Uroplakin-2 (UPK2), Homo sapiens

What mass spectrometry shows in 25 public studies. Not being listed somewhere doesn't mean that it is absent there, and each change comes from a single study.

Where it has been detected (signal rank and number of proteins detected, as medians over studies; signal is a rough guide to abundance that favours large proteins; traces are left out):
- urinary bladder; rank 1300 of 4600 (1 study)
- urine; rank 970 of 2000 (7 studies, 350 to 1300)
- BT-20 cells; rank 5000 of 8100 (1 study)

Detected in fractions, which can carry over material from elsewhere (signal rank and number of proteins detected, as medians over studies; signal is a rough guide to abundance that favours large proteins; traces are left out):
- urine, extracellular vesicles; rank 180 of 1500 (9 studies, middle half 160 to 220)
- amniotic fluid, extracellular vesicles; rank 460 of 3400 (3 studies, 220 to 810)

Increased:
- human MCF7 breast cancer cells; long-term estrogen-deprived (LTED) cells in their own estrogen-free medium vs parental cells in normal medium: quantified only in LTED (n=3)
- human MCF7 breast cancer cells; long-term estrogen deprivation vs parental regular medium: 3.7× (n=3)
- human PaTu-8902 pancreatic cancer cells; 5 uM brequinar (24 h) vs DMSO: 2.2× (n=3)
- human PaTu-8902 pancreatic cancer cells; 500 nM brequinar (7 days) vs DMSO: 2.5× (n=3)
- human PaTu-8902 pancreatic cancer cells; 5 uM brequinar (7 days) vs DMSO: 5.7× (n=3)
- human SW1222 colorectal cancer cells; hypoxia vs normoxia, both at pH 7.4: quantified only in hypoxia pH 7.4 (n=3)
- human SW1222 colorectal cancer cells; acidic pH 6.4 vs pH 7.4, both in hypoxia: 2× (n=3)

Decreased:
- urine of human adults; Crohn's disease vs healthy controls: 1.7× (n=50)